## Phosphosite changes in DCMU-treated Marchantia polymorpha Tak-1 after 10 minutes of blue light

Marchantia polymorpha Tak-1 plants treated with the photosystem II inhibitor DCMU were given blue light for 10 minutes and compared with DCMU-treated plants at time zero. Because DCMU stops photosynthetic electron transport, any remaining changes reflect blue-light signalling that does not depend on photosynthesis. Phosphopeptides were enriched and quantified without labels.

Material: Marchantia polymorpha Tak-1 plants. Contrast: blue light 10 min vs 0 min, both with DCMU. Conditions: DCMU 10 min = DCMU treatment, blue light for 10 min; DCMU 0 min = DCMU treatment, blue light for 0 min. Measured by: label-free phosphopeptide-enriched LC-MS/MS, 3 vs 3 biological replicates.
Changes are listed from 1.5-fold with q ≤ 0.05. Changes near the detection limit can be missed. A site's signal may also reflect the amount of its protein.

Of 602 phosphorylation sites compared, 2 were higher and 1 lower in “DCMU 10 min” than in “DCMU 0 min”.

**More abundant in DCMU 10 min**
- Mapoly0133s0008.1[KOG0610]Putativeserine S34, Mapoly0133s0008.1 | 34-fold, 3/3 agree, q=0.004
- Mapoly0002s0337.1[GO:0016020]membrane T856, Mapoly0002s0337.1 | 4.6-fold, 3/3 agree, q=0.01

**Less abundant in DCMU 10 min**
- Mapoly0136s0015.1[PF00651]BTB/POZdomain S528, Mapoly0136s0015.1 | 6-fold, 3/3 agree, q=0.004

Only three sites pass the threshold. S34 of the putative serine/threonine kinase Mapoly0133s0008 rises steeply and T856 of the membrane protein Mapoly0002s0337 increases, while S528 of a BTB/POZ-domain protein falls. No proton-ATPase site is among the changes.